**MLYCD protein (MLYCD) in Bos taurus [A5PJC5]**

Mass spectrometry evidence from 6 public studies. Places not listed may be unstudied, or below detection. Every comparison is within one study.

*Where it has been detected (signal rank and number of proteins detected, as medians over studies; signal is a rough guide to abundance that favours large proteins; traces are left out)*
- kidney | #920 of 5200 (1 study)
- sperm | #1200 of 2500 (1 study)
- 4-6 cell embryo | #1100 of 1600 (1 study)
- rumen epithelium | #1900 of 3000 (1 study)

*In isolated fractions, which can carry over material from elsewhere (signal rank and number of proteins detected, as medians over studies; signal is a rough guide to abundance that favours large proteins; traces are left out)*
- heart, mitochondria | #560 of 3500 (1 study)

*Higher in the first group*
- conventional differentiation medium vs undifferentiated myoblasts in myoblast medium, in primary bovine myoblast lines derived from skeletal muscle and expanded in culture: 2.4x (n=2)